Title: OsI_17350, Uncharacterized protein, Oryza sativa

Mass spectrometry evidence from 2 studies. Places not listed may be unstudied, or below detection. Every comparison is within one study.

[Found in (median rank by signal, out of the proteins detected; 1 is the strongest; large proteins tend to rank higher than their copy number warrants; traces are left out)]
- leaf | #6500 of 10000 (1 study)

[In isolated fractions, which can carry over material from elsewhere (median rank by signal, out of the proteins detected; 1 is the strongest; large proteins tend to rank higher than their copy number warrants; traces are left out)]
- leaf, plasma membrane | #480 of 2000 (1 study)
- etiolated seedling, plasma membrane | #430 of 1500 (1 study)